**Whole-blood metabolite changes in healthy young men after exhaustive cycle exercise (dried blood spots, HILIC panel)**

Healthy men aged 18 to 35 cycled on an ergometer with a load that increased every minute until they could not continue. Dried blood spots were taken by volumetric microsampling before the test and one minute after exhaustion. Each participant therefore serves as his own control. Metabolites were quantified by targeted hydrophilic-interaction LC-MS with isotope-labelled internal standards.

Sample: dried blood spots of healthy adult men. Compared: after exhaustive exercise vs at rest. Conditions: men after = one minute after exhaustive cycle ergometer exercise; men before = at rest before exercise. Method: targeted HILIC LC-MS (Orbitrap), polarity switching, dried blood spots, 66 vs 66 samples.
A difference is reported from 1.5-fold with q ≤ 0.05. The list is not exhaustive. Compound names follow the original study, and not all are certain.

Of 82 compounds compared, 4 were higher and 2 lower in “men after” than in “men before”.

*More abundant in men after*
Lactic acid: 14x; Pyruvic acid: 3.9x; Xanthine: 2.8x; Hypoxanthine: 2.4x.

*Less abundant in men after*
UMP: 1.8x; Cysteic acid: 1.7x.

A more than tenfold lactate increase and a rise in pyruvate mark intense glycolytic flux. Hypoxanthine and xanthine, degradation products of adenine nucleotides consumed during maximal effort, rise as well, while UMP and cysteic acid fall.